I79_012089 – 40S ribosomal protein S4 in Cricetulus griseus

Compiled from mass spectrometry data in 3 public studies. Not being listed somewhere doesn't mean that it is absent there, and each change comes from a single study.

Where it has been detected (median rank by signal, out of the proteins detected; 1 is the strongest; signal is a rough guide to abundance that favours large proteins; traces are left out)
CHO-K1GS cells	rank 1300 of 4700 (1 study)
CHO-K1 cells	rank 1300 of 5000 (2 studies, 920 to 1700)

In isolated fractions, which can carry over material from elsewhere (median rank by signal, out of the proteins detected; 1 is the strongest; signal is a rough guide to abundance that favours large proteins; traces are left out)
CHO cells, subcellular fractions pooled	rank 1100 of 4600 (1 study)

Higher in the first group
ArtB subunit (7.25 µg/ml, 4 h) vs buffer — Chinese hamster ovary CHO-K1 cells — 2.1x (n=4)